# Secreted proteins from human RPE-1 cells with CRISPR disruption of MIA3 (TANGO1) compared with wild type

MIA3 encodes TANGO1, an ER exit-site protein that organizes COPII-dependent export from the endoplasmic reticulum. It exists as a long form (TANGO1L) and a short form (TANGO1S). TANGO1 is usually described as a selective exporter of procollagen and other large cargo, but this study found that its loss impairs secretion of many kinds of cargo, including small soluble proteins. Several CRISPR-edited hTERT RPE-1 clones, lacking TANGO1L alone or both forms, were compared as one group with wild-type cells. Proteins released into serum-free, ascorbate-containing medium over 24 hours were measured.

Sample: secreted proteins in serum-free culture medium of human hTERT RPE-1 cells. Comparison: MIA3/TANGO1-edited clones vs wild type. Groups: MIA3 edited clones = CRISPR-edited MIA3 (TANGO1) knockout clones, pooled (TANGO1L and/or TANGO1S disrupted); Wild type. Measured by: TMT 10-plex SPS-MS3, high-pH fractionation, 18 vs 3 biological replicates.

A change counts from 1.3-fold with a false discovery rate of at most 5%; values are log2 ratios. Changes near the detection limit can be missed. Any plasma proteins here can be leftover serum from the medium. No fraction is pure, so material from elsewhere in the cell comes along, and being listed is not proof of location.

Of 414 proteins compared, none was higher and 6 lower in “MIA3 edited clones” than in “Wild type”.

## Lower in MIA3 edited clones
* CCBE1 (Collagen and calcium-binding EGF domain-containing protein 1) [-1.8, 12/12 agree, q=0.0002]
* B2R7T2 (Transforming growth factor beta) [-1.2, 18/18 agree, q=0.01]
* SEMA7A (Semaphorin-7A) [-1.1, 18/18 agree, q=0.04]
* FSTL1 (Follistatin-related protein 1) [-1.0, 18/18 agree, q=0.006]
* GAS6 (Growth arrest-specific protein 6) [-1.0, 18/18 agree, q=0.004]
* NPC2 (Epididymal secretory protein E1) [-0.7, 18/18 agree, q=0.04]

The proteins that fall are secreted cargoes, among them TGF-beta, semaphorin-7A, follistatin-related protein 1, GAS6, NPC2 and the lymphangiogenic factor CCBE1. This points to a general secretion defect rather than one limited to large matrix proteins. The edited group combines independent clones with different edits and phenotypes of differing severity, so clone-specific effects are averaged together.